Title: Rattus norvegicus Ppm1e Protein phosphatase 1E [Q80Z30]

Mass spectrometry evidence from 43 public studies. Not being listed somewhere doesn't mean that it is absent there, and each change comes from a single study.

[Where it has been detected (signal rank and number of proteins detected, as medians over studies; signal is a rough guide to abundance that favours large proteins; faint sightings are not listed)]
  hippocampus — #490 of 4400 (9 studies, middle half 470 to 910)
  cultured neuronal cells — #640 of 6300 (1 study)
  INS-1E cells — #950 of 10000 (1 study)
  neocortex — #730 of 3300 (1 study)
  cortical neurons — #1000 of 4700 (1 study)
  medial amygdala — #1000 of 4500 (1 study)
  cerebral cortex — #1100 of 3900 (1 study)
  brain — #1100 of 3200 (9 studies, middle half 750 to 1600)
  lateral septum — #1200 of 3800 (1 study)
  visual cortex — #960 of 1900 (1 study)
  medial prefrontal cortex — #1500 of 4500 (1 study)
  frontal cortex — #1700 of 5800 (2 studies, 1200 to 2200)
  INS-1 cells — #1600 of 5000 (1 study)
  INS-1 832/13 cells — #1500 of 3200 (1 study)
  cerebellar white matter — #1800 of 4900 (1 study)
  nucleus accumbens — #2100 of 5900 (2 studies, 1600 to 2600)
  spinal cord — #2200 of 5500 (4 studies, 1600 to 4200)
  cerebellum molecular layer — #2300 of 5100 (1 study)
  neurointermediate lobe of pituitary — #3200 of 6800 (1 study)
  right atrium — #3100 of 5700 (1 study)
  trigeminal ganglion — #3200 of 4800 (1 study)
  left atrium — #3500 of 5600 (1 study)
  right ventricle — #3700 of 5300 (1 study)
  heart — #4600 of 6700 (1 study)

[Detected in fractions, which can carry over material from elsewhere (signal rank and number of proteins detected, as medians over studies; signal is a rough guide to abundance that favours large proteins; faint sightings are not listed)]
  INS-1E cells, cytoplasm — #480 of 6800 (1 study)
  cultured neurons, membranes — #680 of 2300 (1 study)
  hippocampus, synaptoneurosomes — #920 of 3800 (1 study)

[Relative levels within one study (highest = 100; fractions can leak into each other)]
  fractions of INS-1E cells: cytoplasm 100, whole 36, nucleus 1, membranes 1

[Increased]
  3 days of differentiation vs undifferentiated myoblasts — membrane-enriched fraction of rat L6 myoblast cell line differentiated into myotubes — 1.6-fold (n=3)
  7-day myotubes vs undifferentiated myoblasts — membrane-enriched fraction of rat L6 myoblast cell line differentiated into myotubes — 1.9-fold (n=3)

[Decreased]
  NHE6 knockout vs wild type — hippocampus of 8.5-month-old male rats — 1.4-fold (n=7)

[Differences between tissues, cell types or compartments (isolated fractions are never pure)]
  cytoplasm vs total lysate — Rattus norvegicus INS-1E cells — 2.2-fold higher (n=3)
  membrane fraction vs total lysate — Rattus norvegicus INS-1E cells — 36-fold lower (n=3)
  nucleus vs total lysate — Rattus norvegicus INS-1E cells — 25-fold lower (n=3)
  liver vs brain — Rattus norvegicus — quantified only in brain (n=8, technical repeats)
  right atrium vs right ventricle — heart tissue of rats — 1.9-fold higher (n=3)

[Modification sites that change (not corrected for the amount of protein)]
  S545 phosphorylation (Q80Z30): aripiprazole vs untreated — differentiated rat L6 myotubes — 1.9-fold lower (n=4)